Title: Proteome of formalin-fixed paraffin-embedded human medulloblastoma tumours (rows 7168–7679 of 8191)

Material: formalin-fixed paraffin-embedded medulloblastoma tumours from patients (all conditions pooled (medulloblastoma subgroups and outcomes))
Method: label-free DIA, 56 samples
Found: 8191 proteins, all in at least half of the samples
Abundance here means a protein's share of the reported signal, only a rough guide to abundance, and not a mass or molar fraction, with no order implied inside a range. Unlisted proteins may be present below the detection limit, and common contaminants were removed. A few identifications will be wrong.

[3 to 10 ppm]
ABCA1
ABCA8
ABCG1
ABHD13
ABHD17A
ACSF2
ADAM15
ADPRH
AGPAT2
AHSP
AJM1
AK6
AMACR
AMOTL1
ANGPT2
ANKRD27
ANKRD54
ANTXR1
AP5S1
APBB1IP
APOBEC3F
ARFGEF3
ARHGAP25
ARHGAP44
ASAP3
ASB6
ASXL2
ATP11C
ATXN1L
B4GALT1
B4GALT3
BACE1
BAHCC1
BBS4
BCKDHB
BCL11A
BCORL1
BIN3
BMERB1
BRD7
BRINP1
BUB1B
C1orf174
C1orf50
C1QTNF3
C2orf72
CA11
CASZ1
CBLB
CCDC12
CCDC120
CCDC25
CCDC85C
CCNB2
CD36
CD38
CDAN1
CDC20
CDC37L1
CDCA5
CDH15
CDH22
CDK10
CDYL2
CEACAM6
CECR2
CENATAC
CENPU
CEP164
CEP250
CEP350
CFAP36
CHIC2
CINP
CKS2
CLEC16A
CLEC3B
CLIC2
CNNM4
COL2A1
COL8A1
COMMD1
COMMD6
COQ10B
COX16
CPM
CPNE5
CPTP
CRTC2
CSRNP3
CTC1
CTDSP1
CTSH
CYBA
CYP1B1
CYP2U1
DCUN1D3
DDR2
DDX25
DGKZ
DNAJC1
DNAJC12
DNAJC14
DOCK2
DOT1L
DPH6
DTD2
DYNC2I1
EBP
ECT2
EEIG2
EFCAB7
EHHADH
EIF2AK3
EIF4EBP2
ELK1
EMILIN2
ENPP2
ENTPD5
EPHA4
EPHB1
ERI1
ERO1B
EXPH5
EYA3
F13B
FADD
FAIM
FAM107A
FAM171B
FAM193A
FAM200C
FAM241A
FAM50B
FAM89A
FANCD2
FASTKD1
FBH1
FBXL15
FBXL16
FBXW2
FBXW5
FEM1A
FGD5
FGFR1
FGGY
FHIP2B
FLT1
FSAF1
FSTL4
FTSJ1
FZD2
FZD3
FZR1
GANC
GAPDHS
GARRE1
GAS2L1
GINS1
GON4L
GPN1
GPX8
GRK5
GRK6
GSTCD
H3-4
HABP2
HAUS3
HAUS7
HAUS8
HBM
HCK
HERPUD2
HGSNAT
HIPK2
HLA-E
HMGN1
HMGXB4
HOOK1
HPSE
HYPK
IFRD1
IGFBP2
IGLV2-18
IGLV3-19
IGSF1
INIP
INPP5B
IPO11
IQCB1
IRAG1
ITGA11
ITM2C
ITPKB
KAT6B
KATNIP
KAZN
KCND3
KIAA1671
KIT
KNSTRN
LBP
LHFPL2
LIMD2
LRRTM2
LYRM9
LZTR1
LZTS1
MACIR
MALT1
MAML2
MAN2A1
MAP4K2
MAP7D2
MAPDA
MAPK8IP1
MAPKBP1
MARK4
MCUR1
MED26
MED9
MELTF
MGRN1
MKLN1
MLF1
MLLT11
MMP8
MNAT1
MOB3C
MRC1
MRPL30
MSR1
MST1
MTERF1
MTRF1
MUTYH
MYO10
MYO16
MYO1G
N4BP2
NAA16
NAA40
NATD1
NAV2
NCOA3
NDEL1
NDN
NDOR1
NDUFA11
NEBL
NEPRO
NEU3
NEXN
NFKBIL1
NFXL1
NGDN
NLGN2
NOA1
NOL12
NOL4L
NOM1
NPC2
NR2C1
NR2F6
NRBF2
NRIP2
NSG2
NTN1
NXT1
OLFM2
OSCP1
OTUD5
OVCA2
PABIR2
PACSIN3
PADI4
PAK5
PAPOLG
PAQR4
PAQR9
PARD6A
PARL
PARP10
PARP14
PCDHB16
PCGF1
PCLAF
PDE1B
PDE3A
PEAR1
PELI1
PEX26
PGAM2
PGPEP1
PHKA1
PHLPP1
PIAS3
PIK3R3
PITPNM3
PLA2G15
PLBD1
PLCXD2
PLD2
PLEKHA2
PLEKHA7
PLEKHA8
PLEKHG2
PLEKHG5
PLEKHJ1
PLSCR3
PLVAP
PLXNA4
PLXNB3
POLK
POLR3GL
PPL
PPM1D
PPP1R37
PPP2R1B
PRMT7
PROX1
PRR14
PRR14L
PRUNE2
PSMB10
PSMC3IP
PSMG4
PSTPIP2
PTCD1
PTOV1
PTPN13
PTPRM
PUS7L
PVALB
R3HCC1L
R3HDM1
RAB11FIP2
RAB25
RAB31
RAB3IL1
RAB3IP
RAD18
RASL12
RB1CC1
RBIS
RECQL4
REEP2
REEP4
REV3L
RFTN2
RFXANK
RGP1
RHBDF1
RHOBTB3
RIMOC1
RIMS3
RIOK2
RLF
RLIM
RMI2
RNF216
ROBO1
RPL26L1
RPP40
RPS6KA4
RRN3
RSL24D1
RTN4R
RUNDC1
S100P
SALL2
SAMD4A
SARDH
SATB1
SCARB1
SCN2B
SDC2
SDE2
SECISBP2
SENP6
SERGEF
SERPINB8
SFMBT1
SFT2D3
SGCE
SH3BP1
SHANK1
SHBG
SHKBP1
SIDT2
SLC14A1
SLC16A2
SLC16A3
SLC26A11
SLC27A2
SLC29A1
SLC30A5
SLC35E2B
SLC4A8
SLC6A9
SLC7A14
SLU7
SMAD9
SMAP
SMPDL3A
SNAPC3
SNCG
SNRNP35
SNRNP48
SNX11
SNX19
SPHK1
SPHK2
SPPL2A
SRF
SRFBP1
SRRM3
SRSF8
SS18L1
STAT6
STK10
STK35
STX10
STX2
SUMO3
SYN3
SYNGAP1
SYT2
TACC3
TBC1D12
TDRP
TENT4B
TFPT
THRA
TLK1
TMEM168
TMEM17
TMEM259
TMEM63C
TMTC2
TNFAIP2
TOMM40L
TOPBP1
TOR4A
TPCN1
TRABD
TRADD
TRIM41
TSTD1
TTC17
TUB
TWNK
UBE2J1
UBN1
UEVLD
UNC13D
USP20
USP25
USP31
USP33
USP54
VAMP4
VAMP8
VANGL1
VEGFA
VSIG4
WDFY2
WDR17
WDR19
WDR83
WNK3
XYLT1
YIF1B
YIPF6
ZBED4
ZBED5
ZBTB17
ZBTB26
ZBTB37
ZBTB46
ZBTB5
ZCCHC4
ZDHHC13
ZFC3H1
ZFP1
ZFYVE26
ZKSCAN2
ZNF184
ZNF185
ZNF260
ZNF268
ZNF32
ZNF330
ZNF331
ZNF420
ZNF451
ZNF580
ZNF581
ZNF605
ZNF652
ZNF655
ZNF664
ZNF688
ZNF737
ZNF738
ZNF816
ZNF84
ZNF853
ZSCAN21
ZSCAN25
ZSCAN31
ZSWIM9